Title: Pseudomonas aeruginosa infA – Translation initiation factor IF-1

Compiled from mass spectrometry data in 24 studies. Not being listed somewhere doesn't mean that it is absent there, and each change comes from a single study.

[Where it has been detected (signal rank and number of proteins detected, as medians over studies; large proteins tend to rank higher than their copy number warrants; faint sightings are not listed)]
- intracellular in epithelial cells (Pseudomonas aeruginosa with Homo sapiens)  #340 of 4200 (1 study)
- cultured cells (Pseudomonas aeruginosa with Pseudomonas phage WCHPA-P1)  #570 of 3400 (1 study)
- cultured cells  #530 of 2600 (18 studies, middle half 420 to 770)
- cultured cells (Pseudomonas aeruginosa with Pseudomonas phage phiKZ)  #680 of 3000 (2 studies, 380 to 980)

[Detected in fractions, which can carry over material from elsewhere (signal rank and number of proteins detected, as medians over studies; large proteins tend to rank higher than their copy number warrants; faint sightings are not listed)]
- cultured cells, extracellular vesicles  #55 of 1800 (1 study)
- cultured cells, soluble fraction  #98 of 2200 (1 study)
- cultured cells, membranes  #440 of 3600 (1 study)

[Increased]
- Pseudomonas aeruginosa UCBPP-PA14 cells in MOPS minimal medium | nutrient-replete growth vs 48 h nitrogen starvation | 2.7× (n=4)
- Pseudomonas aeruginosa PA14 liquid cultures | 3 h vs 1 h of growth | 1.6× (n=4)

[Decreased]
- Pseudomonas aeruginosa clinical isolate LESB58 grown in cation-adjusted Mueller-Hinton broth | carbenicillin (4 h) vs untreated 4 h control | 1.7× (n=4)